Ribosome biogenesis protein BRX1, putative (PF3D7_0729400) in Plasmodium falciparum

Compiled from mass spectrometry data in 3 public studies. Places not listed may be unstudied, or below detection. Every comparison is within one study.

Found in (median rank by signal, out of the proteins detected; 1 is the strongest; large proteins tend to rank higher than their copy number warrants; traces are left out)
asexual blood stage (Plasmodium falciparum with Homo sapiens) [rank 1100 of 5900 (1 study)]
cultured cells [rank 1500 of 3800 (2 studies, 1200 to 1800)]
gametocytes [rank 1700 of 4300 (1 study)]

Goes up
GID2 knockout vs wild type — Plasmodium falciparum parasites in cultured human red blood cells, whole cell lysate — 2× (n=5)